## Nubp1 (Cytosolic Fe-S cluster assembly factor Nubp1 homolog) in Aedes aegypti

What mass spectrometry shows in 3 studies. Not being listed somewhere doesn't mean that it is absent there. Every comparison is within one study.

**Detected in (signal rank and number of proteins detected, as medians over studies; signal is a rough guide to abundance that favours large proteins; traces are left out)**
* Aag-2 cells	rank 730 of 1400 (1 study)
* Aag-2 cells (Aedes aegypti with Chikungunya virus)	rank 770 of 1300 (1 study)
* midgut	rank 1500 of 2900 (1 study)
* testis (Aedes aegypti with Wolbachia pipientis)	rank 1500 of 2400 (1 study)